== Zea mays LOC100273146 (ABC transporter I family member 6 chloroplastic) ==

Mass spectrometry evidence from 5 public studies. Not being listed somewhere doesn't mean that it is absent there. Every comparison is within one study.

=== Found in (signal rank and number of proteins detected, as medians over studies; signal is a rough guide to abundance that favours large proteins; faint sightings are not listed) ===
- leaf; rank 480 of 1500 (3 studies, 190 to 500)
- root; rank 2400 of 3700 (2 studies, 1400 to 3300)

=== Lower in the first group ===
- leaves of popcorn maize seedlings of the osmotic-tolerant inbred line 1824-2 | PEG osmotic stress vs control in tolerant line | 2.1-fold (n=3)
- leaves of popcorn maize seedlings of the osmotic-sensitive inbred line 1877-3 | PEG osmotic stress vs control in sensitive line | 4.4-fold (n=3)